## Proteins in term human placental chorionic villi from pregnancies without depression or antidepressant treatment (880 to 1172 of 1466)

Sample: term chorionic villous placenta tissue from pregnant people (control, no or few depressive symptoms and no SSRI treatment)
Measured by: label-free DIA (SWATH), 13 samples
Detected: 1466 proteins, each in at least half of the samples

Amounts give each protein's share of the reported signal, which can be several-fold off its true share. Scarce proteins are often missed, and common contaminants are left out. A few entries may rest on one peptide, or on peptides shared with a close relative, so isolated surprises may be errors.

ITGAV (Integrin alpha-V): 85 ppm; ATP1A1 (Sodium/potassium-transporting ATPase subunit alpha-1): 85 ppm; SLC25A13 (Electrogenic aspartate/glutamate antiporter SLC25A13, mitochondrial): 85 ppm; RPL27A (Large ribosomal subunit protein uL15): 84 ppm; API5 (Apoptosis inhibitor 5): 84 ppm; AOC1 (Diamine oxidase [copper-containing]): 83 ppm; H3C15 (Histone H3.2): 83 ppm; SERPINC1 (Antithrombin-III): 83 ppm; RPL11 (Large ribosomal subunit protein uL5): 83 ppm.
NSFL1C (NSFL1 cofactor p47): 83 ppm; NONO (Non-POU domain-containing octamer-binding protein): 82 ppm; ADD1 (Alpha-adducin): 82 ppm; LMAN2 (Vesicular integral-membrane protein VIP36): 82 ppm; DPP3 (Dipeptidyl peptidase 3): 82 ppm; PPA2 (Inorganic pyrophosphatase 2, mitochondrial): 82 ppm; SVEP1 (Sushi, von Willebrand factor type A, EGF and pentraxin domain-containing protein 1): 82 ppm; GFUS (GDP-L-fucose synthase): 81 ppm; BLMH (Bleomycin hydrolase): 81 ppm.
MAPK1 (Mitogen-activated protein kinase 1): 81 ppm; ITGA2B (Integrin alpha-IIb): 81 ppm; PPP1R7 (Protein phosphatase 1 regulatory subunit 7): 81 ppm; UBA3 (NEDD8-activating enzyme E1 catalytic subunit): 80 ppm; UQCRB (Cytochrome b-c1 complex subunit 7): 80 ppm; RPL34 (Large ribosomal subunit protein eL34): 80 ppm; H3C1 (Histone H3.1): 80 ppm; STXBP2 (Syntaxin-binding protein 2): 80 ppm; TUBB2B (Tubulin beta-2B chain): 80 ppm.
JUP (Junction plakoglobin): 80 ppm; GFPT1 (Glutamine--fructose-6-phosphate aminotransferase [isomerizing] 1): 79 ppm; PAFAH1B2 (Platelet-activating factor acetylhydrolase IB subunit alpha2): 79 ppm; TMEM109 (Voltage-gated monoatomic cation channel TMEM109): 79 ppm; S100A8 (Protein S100-A8): 79 ppm; TMED2 (Transmembrane emp24 domain-containing protein 2): 78 ppm; IGK (Immunoglobulin kappa light chain): 78 ppm; RAB3B (Ras-related protein Rab-3B): 78 ppm; HSD17B4 (Peroxisomal multifunctional enzyme type 2): 78 ppm.
XPO1 (Exportin-1): 77 ppm; DBNL (Drebrin-like protein): 77 ppm; SLC25A11 (Mitochondrial 2-oxoglutarate/malate carrier protein): 77 ppm; DDT (D-dopachrome decarboxylase): 77 ppm; SCARB1 (Scavenger receptor class B member 1): 77 ppm; PSMC4 (26S proteasome regulatory subunit 6B): 75 ppm; NDUFA13 (NADH dehydrogenase [ubiquinone] 1 alpha subcomplex subunit 13): 74 ppm; PRTN3 (Myeloblastin): 74 ppm; H2AX (Histone H2AX): 74 ppm.
HAGH (Hydroxyacylglutathione hydrolase, mitochondrial): 73 ppm; LRG1 (Leucine-rich alpha-2-glycoprotein): 73 ppm; RPL23 (Large ribosomal subunit protein uL14): 73 ppm; FMOD (Fibromodulin): 73 ppm; PSMB7 (Proteasome subunit beta type-7): 72 ppm; AP3B1 (AP-3 complex subunit beta-1): 72 ppm; CD163 (Scavenger receptor cysteine-rich type 1 protein M130): 72 ppm; ADH5 (Alcohol dehydrogenase class-3): 71 ppm; LMCD1 (LIM and cysteine-rich domains protein 1): 71 ppm.
DDX3X (ATP-dependent RNA helicase DDX3X): 71 ppm; KRAS (GTPase KRas): 71 ppm; CSE1L (Exportin-2): 71 ppm; PREP (Prolyl endopeptidase): 71 ppm; UGDH (UDP-glucose 6-dehydrogenase): 71 ppm; IGKV3D-20 (Immunoglobulin kappa variable 3D-20): 71 ppm; EIF6 (Eukaryotic translation initiation factor 6): 71 ppm; LAMTOR3 (Ragulator complex protein LAMTOR3): 71 ppm; SNRPD1 (Small nuclear ribonucleoprotein Sm D1): 70 ppm.
ETHE1 (Persulfide dioxygenase ETHE1, mitochondrial): 70 ppm; YWHAQ (14-3-3 protein theta): 70 ppm; VWA1 (von Willebrand factor A domain-containing protein 1): 70 ppm; ALYREF (THO complex subunit 4): 70 ppm; ASPN (Asporin): 70 ppm; CPNE3 (Copine-3): 70 ppm; DYSF (Dysferlin): 70 ppm; TOM1 (Target of Myb1 membrane trafficking protein): 69 ppm; SNX2 (Sorting nexin-2): 69 ppm.
EFHD2 (EF-hand domain-containing protein D2): 69 ppm; ACOT13 (Acyl-coenzyme A thioesterase 13): 69 ppm; PCNA (Proliferating cell nuclear antigen): 69 ppm; ANP32B (Acidic leucine-rich nuclear phosphoprotein 32 family member B): 68 ppm; FKBP4 (Peptidyl-prolyl cis-trans isomerase FKBP4): 68 ppm; PABPN1 (Polyadenylate-binding protein 2): 68 ppm; PSMC5 (26S proteasome regulatory subunit 8): 68 ppm; COX7C (Cytochrome c oxidase subunit 7C, mitochondrial): 68 ppm; SCARB2 (Lysosome membrane protein 2): 68 ppm.
FBLN5 (Fibulin-5): 68 ppm; RPS24 (Small ribosomal subunit protein eS24): 67 ppm; SNX12 (Sorting nexin-12): 67 ppm; MPO (Myeloperoxidase): 67 ppm; GLRX3 (Glutaredoxin-3): 67 ppm; HTRA1 (Serine protease HTRA1): 67 ppm; FCGR2B (Low affinity immunoglobulin gamma Fc region receptor II-b): 66 ppm; TRA2B (Transformer-2 protein homolog beta): 66 ppm; NAP1L4 (Nucleosome assembly protein 1-like 4): 66 ppm.
FKBP3 (Peptidyl-prolyl cis-trans isomerase FKBP3): 66 ppm; VPS26A (Vacuolar protein sorting-associated protein 26A): 66 ppm; CD14 (Monocyte differentiation antigen CD14): 66 ppm; TNXB (Tenascin-X): 65 ppm; HNRNPH1 (Heterogeneous nuclear ribonucleoprotein H): 65 ppm; FHL1 (Four and a half LIM domains protein 1): 65 ppm; AP1M1 (AP-1 complex subunit mu-1): 65 ppm; REEP5 (Receptor expression-enhancing protein 5): 65 ppm; GNS (N-acetylglucosamine-6-sulfatase): 65 ppm.
RBP1 (Retinol-binding protein 1): 65 ppm; PSMC6 (26S proteasome regulatory subunit 10B): 65 ppm; COPS4 (COP9 signalosome complex subunit 4): 65 ppm; PSMD2 (26S proteasome non-ATPase regulatory subunit 2): 65 ppm; EIF3A (Eukaryotic translation initiation factor 3 subunit A): 64 ppm; PPIH (Peptidyl-prolyl cis-trans isomerase H): 64 ppm; FBN2 (Fibrillin-2): 64 ppm; KIF5B (Kinesin-1 heavy chain): 64 ppm; FKBP9 (Peptidyl-prolyl cis-trans isomerase FKBP9): 63 ppm.
SRSF7 (Serine/arginine-rich splicing factor 7): 63 ppm; SAR1A (Small COPII coat GTPase SAR1A): 63 ppm; GNA11 (Guanine nucleotide-binding protein subunit alpha-11): 63 ppm; IST1 (IST1 homolog): 63 ppm; PITPNB (Phosphatidylinositol transfer protein beta isoform): 62 ppm; RPS6 (Small ribosomal subunit protein eS6): 62 ppm; RO60 (RNA-binding protein RO60): 62 ppm; PICALM (Phosphatidylinositol-binding clathrin assembly protein): 62 ppm; RPL8 (Large ribosomal subunit protein uL2): 62 ppm.
RPL24 (Large ribosomal subunit protein eL24): 62 ppm; IGLV1-47 (Immunoglobulin lambda variable 1-47): 62 ppm; SPCS3 (Signal peptidase complex subunit 3): 62 ppm; SFXN1 (Sideroflexin-1): 61 ppm; RPS23 (Small ribosomal subunit protein uS12): 61 ppm; CNN2 (Calponin-2): 61 ppm; CCAR2 (Cell cycle and apoptosis regulator protein 2): 61 ppm; APOC2 (Apolipoprotein C-II): 60 ppm; NAGA (Alpha-N-acetylgalactosaminidase): 60 ppm.
FLOT1 (Flotillin-1): 60 ppm; SERPINA7 (Thyroxine-binding globulin): 60 ppm; LYPLA2 (Acyl-protein thioesterase 2): 60 ppm; NIF3L1 (NIF3-like protein 1): 60 ppm; HSPA4 (Heat shock 70 kDa protein 4): 59 ppm; PLGRKT (Plasminogen receptor (KT)): 59 ppm; CSRP2 (Cysteine and glycine-rich protein 2): 59 ppm; NIPSNAP1 (Protein NipSnap homolog 1): 59 ppm; ARPC1A (Actin-related protein 2/3 complex subunit 1A): 59 ppm.
PTGES3 (Prostaglandin E synthase 3): 58 ppm; FERMT2 (Fermitin family homolog 2): 58 ppm; DECR1 (2,4-dienoyl-CoA reductase [(3E)-enoyl-CoA-producing], mitochondrial): 58 ppm; HRG (Histidine-rich glycoprotein): 58 ppm; PDP1 ([Pyruvate dehydrogenase [acetyl-transferring]]-phosphatase 1, mitochondrial): 58 ppm; UBE2L3 (Ubiquitin-conjugating enzyme E2 L3): 58 ppm; BCAP31 (B-cell receptor-associated protein 31): 58 ppm; DHRS2 (Dehydrogenase/reductase SDR family member 2, mitochondrial): 58 ppm; RPS4X (Small ribosomal subunit protein eS4, X isoform): 57 ppm.
VBP1 (Prefoldin subunit 3): 57 ppm; IGHV3-74 (Immunoglobulin heavy variable 3-74): 57 ppm; LAMTOR5 (Ragulator complex protein LAMTOR5): 57 ppm; PRKAR1A (cAMP-dependent protein kinase type I-alpha regulatory subunit): 57 ppm; HMBS (Porphobilinogen deaminase): 57 ppm; LYPLA1 (Acyl-protein thioesterase 1): 57 ppm; UBA52 (Ubiquitin-ribosomal protein eL40 fusion protein): 57 ppm; PRPS1 (Ribose-phosphate pyrophosphokinase 1): 57 ppm; RAB5A (Ras-related protein Rab-5A): 56 ppm.
PLXNB2 (Plexin-B2): 56 ppm; NDUFA4 (Cytochrome c oxidase subunit NDUFA4): 56 ppm; SCP2 (Sterol carrier protein 2): 56 ppm; HIBCH (3-hydroxyisobutyryl-CoA hydrolase, mitochondrial): 56 ppm; COL3A1 (Collagen alpha-1(III) chain): 56 ppm; RPL13A (Large ribosomal subunit protein uL13): 56 ppm; FLT1 (Vascular endothelial growth factor receptor 1): 56 ppm; EML1 (Echinoderm microtubule-associated protein-like 1): 55 ppm; SERPIND1 (Heparin cofactor 2): 55 ppm.
IPO5 (Importin-5): 55 ppm; SFXN3 (Sideroflexin-3): 55 ppm; RPL26L1 (Ribosomal protein uL24-like): 55 ppm; APOB (Apolipoprotein B-100): 54 ppm; UQCRFS1 (Cytochrome b-c1 complex subunit Rieske, mitochondrial): 54 ppm; IGHV6-1 (Immunoglobulin heavy variable 6-1): 54 ppm; NDUFAB1 (Acyl carrier protein, mitochondrial): 54 ppm; EML4 (Echinoderm microtubule-associated protein-like 4): 54 ppm; ENPP1 (Ectonucleotide pyrophosphatase/phosphodiesterase family member 1): 53 ppm.
DAG1 (Dystroglycan 1): 53 ppm; SUCLA2 (Succinate--CoA ligase [ADP-forming] subunit beta, mitochondrial): 53 ppm; RPS17 (Small ribosomal subunit protein eS17): 53 ppm; SEPTIN8 (Septin-8): 53 ppm; EIF3H (Eukaryotic translation initiation factor 3 subunit H): 53 ppm; CARHSP1 (Calcium-regulated heat-stable protein 1): 53 ppm; PRKAR2B (cAMP-dependent protein kinase type II-beta regulatory subunit): 53 ppm; HNRNPUL2 (Heterogeneous nuclear ribonucleoprotein U-like protein 2): 52 ppm; HADH (Hydroxyacyl-coenzyme A dehydrogenase, mitochondrial): 51 ppm.
HDHD3 (Haloacid dehalogenase-like hydrolase domain-containing protein 3): 51 ppm; MAPRE1 (Microtubule-associated protein RP/EB family member 1): 51 ppm; RPA3 (Replication protein A 14 kDa subunit): 51 ppm; FBLN2 (Fibulin-2): 51 ppm; TPD52L2 (Tumor protein D54): 50 ppm; LMOD1 (Leiomodin-1): 50 ppm; RAB5B (Ras-related protein Rab-5B): 50 ppm; FIS1 (Mitochondrial fission 1 protein): 50 ppm; LGMN (Legumain): 50 ppm.
EIF4B (Eukaryotic translation initiation factor 4B): 50 ppm; CFL2 (Cofilin-2): 50 ppm; CLEC3B (Tetranectin): 50 ppm; ATP6V0D1 (V-type proton ATPase subunit d 1): 50 ppm; REXO2 (Oligoribonuclease, mitochondrial): 50 ppm; ADGRE5 (Adhesion G protein-coupled receptor E5): 50 ppm; GGH (Gamma-glutamyl hydrolase): 49 ppm; HMGA1 (High mobility group protein HMG-I/HMG-Y): 49 ppm; DEK (Protein DEK): 49 ppm.
MGST3 (Glutathione S-transferase 3, mitochondrial): 48 ppm; MAP4 (Microtubule-associated protein 4): 48 ppm; RBM8A (RNA-binding protein 8A): 48 ppm; CRIP2 (Cysteine-rich protein 2): 48 ppm; PAICS (Bifunctional phosphoribosylaminoimidazole carboxylase/phosphoribosylaminoimidazole succinocarboxamide synthetase): 48 ppm; COX6C (Cytochrome c oxidase subunit 6C): 48 ppm; BAG6 (Large proline-rich protein BAG6): 48 ppm; EFTUD2 (116 kDa U5 small nuclear ribonucleoprotein component): 47 ppm; MEST (Mesoderm-specific transcript homolog protein): 47 ppm.
TMPO (Lamina-associated polypeptide 2, isoforms beta/gamma): 47 ppm; C1QA (Complement C1q subcomponent subunit A): 47 ppm; IGHV3-7 (Immunoglobulin heavy variable 3-7): 47 ppm; ATP6V1G1 (V-type proton ATPase subunit G 1): 47 ppm; DCTN1 (Dynactin subunit 1): 47 ppm; MAN2B1 (Lysosomal alpha-mannosidase): 46 ppm; CST3 (Cystatin-C): 46 ppm; IGHV3-49 (Immunoglobulin heavy variable 3-49): 46 ppm; FAM3C (Protein FAM3C): 46 ppm.
MRPL12 (Large ribosomal subunit protein bL12m): 46 ppm; TMEM33 (Transmembrane protein 33): 46 ppm; NCSTN (Nicastrin): 46 ppm; CHP1 (Calcineurin B homologous protein 1): 45 ppm; BAG3 (BAG family molecular chaperone regulator 3): 45 ppm; C4B (Complement C4-B): 45 ppm; EPB41 (Protein 4.1): 45 ppm; ECM1 (Extracellular matrix protein 1): 44 ppm; NAPRT (Nicotinate phosphoribosyltransferase): 44 ppm.
GSTM3 (Glutathione S-transferase Mu 3): 44 ppm; HDLBP (Vigilin): 44 ppm; YARS1 (Tyrosine--tRNA ligase, cytoplasmic): 44 ppm; NUP62 (Nuclear pore glycoprotein p62): 44 ppm; TJP1 (Tight junction protein 1): 44 ppm; LAMP1 (Lysosome-associated membrane glycoprotein 1): 43 ppm; SEC23A (Protein transport protein Sec23A): 43 ppm; CREG1 (Protein CREG1): 43 ppm; PHGDH (D-3-phosphoglycerate dehydrogenase): 43 ppm.
NRP1 (Neuropilin-1): 43 ppm; CYRIB (CYFIP-related Rac1 interactor B): 43 ppm; EIF5 (Eukaryotic translation initiation factor 5): 43 ppm; BIN1 (Myc box-dependent-interacting protein 1): 43 ppm; WASF2 (Actin-binding protein WASF2): 43 ppm; PGM3 (Phosphoacetylglucosamine mutase): 43 ppm; EPB42 (Protein 4.2): 43 ppm; SNRPE (Small nuclear ribonucleoprotein E): 42 ppm; LGALS3 (Galectin-3): 42 ppm.
SLC25A24 (Mitochondrial adenyl nucleotide antiporter SLC25A24): 42 ppm; G6PD (Glucose-6-phosphate 1-dehydrogenase): 42 ppm; SDCBP (Syntenin-1): 42 ppm; HMGB2 (High mobility group protein B2): 42 ppm; COPS8 (COP9 signalosome complex subunit 8): 41 ppm; C1QB (Complement C1q subcomponent subunit B): 41 ppm; PARP1 (Poly [ADP-ribose] polymerase 1): 41 ppm; PAGE4 (P antigen family member 4): 41 ppm; EIF2S3B (Eukaryotic translation initiation factor 2 subunit 3B): 41 ppm.
UBA2 (SUMO-activating enzyme subunit 2): 40 ppm; PSMF1 (Proteasome inhibitor PI31 subunit): 40 ppm; RPL18A (Large ribosomal subunit protein eL20): 40 ppm; RAB8B (Ras-related protein Rab-8B): 40 ppm; CSTB (Cystatin-B): 40 ppm; MCTS1 (Malignant T-cell-amplified sequence 1): 40 ppm; HNRNPDL (Heterogeneous nuclear ribonucleoprotein D-like): 40 ppm; KHDRBS1 (KH domain-containing, RNA-binding, signal transduction-associated protein 1): 40 ppm; PLIN3 (Perilipin-3): 40 ppm.
PAFAH1B3 (Platelet-activating factor acetylhydrolase IB subunit alpha1): 40 ppm; LTA4H (Leukotriene A-4 hydrolase): 40 ppm; SHMT2 (Serine hydroxymethyltransferase, mitochondrial): 39 ppm; SNRPA (U1 small nuclear ribonucleoprotein A): 39 ppm; NHERF1 (Na(+)/H(+) exchange regulatory cofactor NHE-RF1): 39 ppm; FDPS (Farnesyl pyrophosphate synthase): 39 ppm; DAD1 (Dolichyl-diphosphooligosaccharide--protein glycosyltransferase subunit DAD1): 39 ppm; RMDN3 (Regulator of microtubule dynamics protein 3): 38 ppm; MMRN2 (Multimerin-2): 38 ppm.
GCSH (Glycine cleavage system H protein, mitochondrial): 38 ppm; PFDN5 (Prefoldin subunit 5): 38 ppm; CHMP3 (Charged multivesicular body protein 3): 38 ppm; LNPEP (Leucyl-cystinyl aminopeptidase): 38 ppm; CPM (Carboxypeptidase M): 38 ppm; S100A13 (Protein S100-A13): 38 ppm; FLOT2 (Flotillin-2): 37 ppm; PSPC1 (Paraspeckle component 1): 37 ppm; GMPPB (Mannose-1-phosphate guanylyltransferase catalytic subunit beta): 37 ppm.
C1QC (Complement C1q subcomponent subunit C): 37 ppm; NNMT (Nicotinamide N-methyltransferase): 37 ppm; UFM1 (Ubiquitin-fold modifier 1): 37 ppm; CHMP4B (Charged multivesicular body protein 4b): 37 ppm; NT5E (5'-nucleotidase): 37 ppm; ENPEP (Glutamyl aminopeptidase): 37 ppm; MYCBP (c-Myc-binding protein): 36 ppm; SF3A3 (Splicing factor 3A subunit 3): 36 ppm; TOMM22 (Mitochondrial import receptor subunit TOM22 homolog): 36 ppm.
ADAMTSL4 (ADAMTS-like protein 4): 36 ppm; SHBG (Sex hormone-binding globulin): 36 ppm; AGL (Glycogen debranching enzyme): 36 ppm; RPL31 (Large ribosomal subunit protein eL31): 36 ppm; GLYR1 (Cytokine-like nuclear factor N-PAC): 36 ppm, detected in 11 of 13.